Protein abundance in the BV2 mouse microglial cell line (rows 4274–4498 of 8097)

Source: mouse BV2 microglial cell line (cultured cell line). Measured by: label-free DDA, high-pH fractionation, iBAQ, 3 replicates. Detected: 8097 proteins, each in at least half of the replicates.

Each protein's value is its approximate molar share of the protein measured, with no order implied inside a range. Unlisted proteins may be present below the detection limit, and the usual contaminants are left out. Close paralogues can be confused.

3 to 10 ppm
  Aasdhppt, L-aminoadipate-semialdehyde dehydrogenase-phosphopantetheinyl transferase
  Abhd10, Palmitoyl-protein thioesterase ABHD10, mitochondrial
  Abhd4, (Lyso)-N-acylphosphatidylethanolamine lipase
  Actr5, Actin-related protein 5
  Adar, Double-stranded RNA-specific adenosine deaminase
  Afg1l, AFG1-like ATPase
  Agap3, Arf-GAP with GTPase, ANK repeat and PH domain-containing protein 3
  Ahsa2, Activator of 90 kDa heat shock protein ATPase homolog 2
  Ankrd13a, Ankyrin repeat domain-containing protein 13A
  Ankrd17, Ankyrin repeat domain-containing protein 17
  Ap4m1, AP-4 complex subunit mu-1
  Arfgap3, ADP-ribosylation factor GTPase-activating protein 3
  Arfgef1, Brefeldin A-inhibited guanine nucleotide-exchange protein 1
  Arfgef3, Brefeldin A-inhibited guanine nucleotide-exchange protein 3
  Arhgap10, Rho GTPase-activating protein 10
  Arhgap18, Rho GTPase-activating protein 18
  Arih2, E3 ubiquitin-protein ligase ARIH2
  Armcx3, Armadillo repeat-containing X-linked protein 3
  Armh3, Armadillo-like helical domain-containing protein 3
  Atp13a2, Polyamine-transporting ATPase 13A2
  Birc5, Baculoviral IAP repeat-containing protein 5
  Bnip3l, BCL2/adenovirus E1B 19 kDa protein-interacting protein 3-like
  Bsdc1, BSD domain-containing protein 1
  Card14, Caspase recruitment domain-containing protein 14
  Ccny, Cyclin-Y
  Cd5, T-cell surface glycoprotein CD5
  Cdc42se1, CDC42 small effector protein 1
  Cfap298, Cilia- and flagella-associated protein 298
  Cfap418, Cilia- and flagella-associated protein 418
  Chchd7, Coiled-coil-helix-coiled-coil-helix domain-containing protein 7
  Cks2, Cyclin-dependent kinases regulatory subunit 2
  Cln3, Battenin
  Clp1, Polyribonucleotide 5'-hydroxyl-kinase Clp1
  Cox16, Cytochrome c oxidase assembly protein COX16 homolog, mitochondrial
  Cox7a2l, Cytochrome c oxidase subunit 7A2-like, mitochondrial
  Crat, Carnitine O-acetyltransferase
  Crot, Peroxisomal carnitine O-octanoyltransferase
  Ctcf, Transcriptional repressor CTCF
  Cutc, Copper homeostasis protein cutC homolog
  Cux1, Homeobox protein cut-like 1
  Cyth4, Cytohesin-4
  Dhrs9, Dehydrogenase/reductase SDR family member 9
  Dnajc17, DnaJ homolog subfamily C member 17
  Dock10, Dedicator of cytokinesis protein 10
  Dock11, Dedicator of cytokinesis protein 11
  Dok3, Docking protein 3
  Dph2, 2-(3-amino-3-carboxypropyl)histidine synthase subunit 2
  Dusp22, Dual specificity protein phosphatase 22
  Dync2i2, Cytoplasmic dynein 2 intermediate chain 2
  Ebag9, Receptor-binding cancer antigen expressed on SiSo cells
  Eef2kmt, Protein-lysine N-methyltransferase EEF2KMT
  Elp5, Elongator complex protein 5
  Elp6, Elongator complex protein 6
  Eno2, Gamma-enolase
  Erbin, Erbin
  Ercc6l, DNA excision repair protein ERCC-6-like
  Fam20b, Glycosaminoglycan xylosylkinase
  Fcgr3, Low affinity immunoglobulin gamma Fc region receptor III
  Fdx2, Ferredoxin-2, mitochondrial
  Fes, Tyrosine-protein kinase Fes/Fps
  Fmn1, Formin-1
  Focad, Focadhesin
  Foxred1, FAD-dependent oxidoreductase domain-containing protein 1
  Fto, Alpha-ketoglutarate-dependent dioxygenase FTO
  Fyn, Tyrosine-protein kinase Fyn
  G6pc3, Glucose-6-phosphatase 3
  Gatb, Glutamyl-tRNA(Gln) amidotransferase subunit B, mitochondrial
  Gemin2, Gem-associated protein 2
  Gle1, mRNA export factor GLE1
  Glrx2, Glutaredoxin-2, mitochondrial
  Gpalpp1, GPALPP motifs-containing protein 1
  Gpn3, GPN-loop GTPase 3
  Gtf2h1, General transcription factor IIH subunit 1
  Gtf3c3, General transcription factor IIIC, polypeptide 3
  Gtf3c5, General transcription factor 3C polypeptide 5
  Haus3, HAUS augmin-like complex subunit 3
  Haus6, HAUS augmin-like complex, subunit 6
  Hdhd3, Haloacid dehalogenase-like hydrolase domain-containing protein 3
  Helb, DNA helicase B
  Hif1an, Hypoxia-inducible factor 1-alpha inhibitor
  Hmg20a, High mobility group protein 20A
  Hspa13, Heat shock 70 kDa protein 13
  Htatsf1, 17S U2 SnRNP complex component HTATSF1
  Htt, Huntingtin
  Il1a, Interleukin-1 alpha
  Ints11, Integrator complex subunit 11
  Ints4, Integrator complex subunit 4
  Ints9, Integrator complex subunit 9
  Itch, E3 ubiquitin-protein ligase Itchy
  Kidins220, Kinase D-interacting substrate of 220 kDa
  Kif11, Kinesin-like protein KIF11
  Kif2c, Kinesin-like protein KIF2C
  Kifap3, Kinesin-associated protein 3
  Kifc1, Kinesin-like protein KIFC1
  Kin, DNA/RNA-binding protein KIN17
  Klc2, Kinesin light chain 2
  Lcmt1, Leucine carboxyl methyltransferase 1
  Leo1, RNA polymerase-associated protein LEO1
  Litaf, Lipopolysaccharide-induced tumor necrosis factor-alpha factor homolog
  Lmf1, Lipase maturation factor 1
  Lrch3, DISP complex protein LRCH3
  Lrrc58, Leucine-rich repeat-containing protein 58
  Map2k7, Dual specificity mitogen-activated protein kinase kinase 7
  Map3k2, Mitogen-activated protein kinase kinase kinase 2
  Mapk7, Mitogen-activated protein kinase 7
  Mdp1, Magnesium-dependent phosphatase 1
  Med6, Mediator of RNA polymerase II transcription subunit 6
  Mettl26, Methyltransferase-like 26
  Mgat5, Alpha-1,6-mannosylglycoprotein 6-beta-N-acetylglucosaminyltransferase A
  Mia2, Melanoma inhibitory activity protein 2
  Mia3, Transport and Golgi organization protein 1 homolog
  Mlycd, Malonyl-CoA decarboxylase, mitochondrial
  Mta3, Metastasis-associated protein MTA3
  Mthfsd, Methenyltetrahydrofolate synthase domain-containing protein
  Mtmr9, Myotubularin-related protein 9
  Mtor, Serine/threonine-protein kinase mTOR
  Mvb12a, Multivesicular body subunit 12A
  Naa16, N-alpha-acetyltransferase 16, NatA auxiliary subunit
  Naa38, N-alpha-acetyltransferase 38, NatC auxiliary subunit
  Naip2, Baculoviral IAP repeat-containing protein 1b
  Ncbp3, Nuclear cap-binding protein subunit 3
  Nck2, Cytoplasmic protein NCK2
  Ndufaf8, NADH dehydrogenase [ubiquinone] 1 alpha subcomplex assembly factor 8
  Nedd4l, E3 ubiquitin-protein ligase NEDD4-like
  Nfyb, Nuclear transcription factor Y subunit beta
  Nfyc, Nuclear transcription factor Y subunit gamma
  Nrbf2, Nuclear receptor-binding factor 2
  Nrm, Nurim
  Optn, Optineurin
  Otud7b, OTU domain-containing protein 7B
  P3h1, Prolyl 3-hydroxylase 1
  Parp2, Poly [ADP-ribose] polymerase 2
  Pbrm1, Protein polybromo-1
  Pdlim2, PDZ and LIM domain protein 2
  Pdxp, Chronophin
  Pex12, Peroxisome assembly protein 12
  Pex5, Peroxisomal targeting signal 1 receptor
  Pex6, Peroxisomal ATPase PEX6
  Pfkfb2, 6-phosphofructo-2-kinase/fructose-2,6-bisphosphatase 2
  Pgap2, Acyltransferase PGAP2
  Pik3cb, Phosphatidylinositol 4,5-bisphosphate 3-kinase catalytic subunit beta isoform
  Plaur, Urokinase plasminogen activator surface receptor
  Plxdc1, Plexin domain-containing protein 1
  Plxna1, Plexin-A1
  Pmf1, Polyamine-modulated factor 1
  Poc1a, POC1 centriolar protein homolog A
  Pofut2, GDP-fucose protein O-fucosyltransferase 2
  Polr2j, DNA-directed RNA polymerase II subunit RPB11
  Pom121, Nuclear envelope pore membrane protein POM 121
  Ppfia1, Ppfia1 protein
  Ppp3cb, Serine/threonine-protein phosphatase 2B catalytic subunit beta isoform
  Ptprj, Receptor-type tyrosine-protein phosphatase eta
  Q8BGC1, UPF0489 protein C5orf22 homolog
  Q8R3Y5, Uncharacterized protein C19orf47 homolog
  Q9CWU4, UPF0690 protein C1orf52 homolog
  Qrsl1, Glutamyl-tRNA(Gln) amidotransferase subunit A, mitochondrial
  Rab11fip5, Rab11 family-interacting protein 5
  Rab7b, Ras-related protein Rab-7b
  Radx, RPA-related protein RADX
  Raf1, RAF proto-oncogene serine/threonine-protein kinase
  Ralgapb, Ral GTPase-activating protein subunit beta
  Rasgrp3, RAS, guanyl releasing protein 3
  Rbbp6, E3 ubiquitin-protein ligase RBBP6
  Reps1, RalBP1-associated Eps domain-containing protein 1
  Retreg2, Reticulophagy regulator 2
  Rif1, Telomere-associated protein RIF1
  Riok3, Serine/threonine-protein kinase RIO3
  Rlig1, RNA ligase 1
  Rnase4, Ribonuclease 4
  Rnf123, E3 ubiquitin-protein ligase RNF123
  Rogdi, Protein rogdi homolog
  Rpp21, Ribonuclease P protein subunit p21
  Rptor, Regulatory-associated protein of mTOR
  Sap30, Histone deacetylase complex subunit SAP30
  Sash1, SAM and SH3 domain-containing protein 1
  Scrn3, Secernin-3
  Sde2, Splicing regulator SDE2
  Secisbp2, Selenocysteine insertion sequence-binding protein 2
  Selenos, Selenoprotein S
  Setx, Probable helicase senataxin
  Shfl, Shiftless antiviral inhibitor of ribosomal frameshifting protein homolog
  Shq1, Protein SHQ1 homolog
  Sipa1, Signal-induced proliferation-associated protein 1
  Slain1, SLAIN motif-containing protein 1
  Slc15a4, Solute carrier family 15 member 4
  Slc27a4, Long-chain fatty acid transport protein 4
  Slc39a1, Zinc transporter ZIP1
  Smad4, Mothers against decapentaplegic homolog 4
  Smg8, Nonsense-mediated mRNA decay factor SMG8
  Smim26, Gene model 561, (NCBI)
  Smim8, Small integral membrane protein 8
  Spg11, Spatacsin
  Sptbn2, Spectrin beta chain
  Stard4, StAR-related lipid transfer protein 4
  Strn4, Striatin-4
  Sun1, SUN domain-containing protein 1
  Tab1, TGF-beta-activated kinase 1 and MAP3K7-binding protein 1
  Tbck, TBC domain-containing protein kinase-like protein
  Tbp/Tbpl2, TATA-box-binding protein
  Tcp11l2, T-complex protein 11-like protein 2
  Tfdp1, Transcription factor Dp-1
  Timm21, Mitochondrial import inner membrane translocase subunit Tim21
  Tlr7, Toll-like receptor 7
  Tmem126b, Complex I assembly factor TMEM126B, mitochondrial
  Tprg1l, Tumor protein p63-regulated gene 1-like protein
  Trem2, Triggering receptor expressed on myeloid cells 2
  Trex1, Three-prime repair exonuclease 1
  Tstd3, Thiosulfate sulfurtransferase/rhodanese-like domain-containing protein 3
  Ttc38, Tetratricopeptide repeat protein 38
  Tut4, Terminal uridylyltransferase 4
  Tvp23b, Golgi apparatus membrane protein TVP23 homolog B
  Ube2e1, Ubiquitin-conjugating enzyme E2 E1
  Ube2l6, Ubiquitin/ISG15-conjugating enzyme E2 L6
  Ube3c, Ubiquitin-protein ligase E3C
  Ubr2, E3 ubiquitin-protein ligase UBR2
  Urb2, URB2 ribosome biogenesis 2 homolog (S. cerevisiae)
  Usf2, Upstream stimulatory factor 2
  Vps8, Vacuolar protein sorting-associated protein 8 homolog
  Wfs1, Wolframin
  Yipf1, Protein YIPF1
  Yju2, Splicing factor YJU2
  Ylpm1, YLP motif-containing protein 1
  Znf830, Zinc finger protein 830
  Znrf2, E3 ubiquitin-protein ligase ZNRF2
  Zwilch, Protein zwilch homolog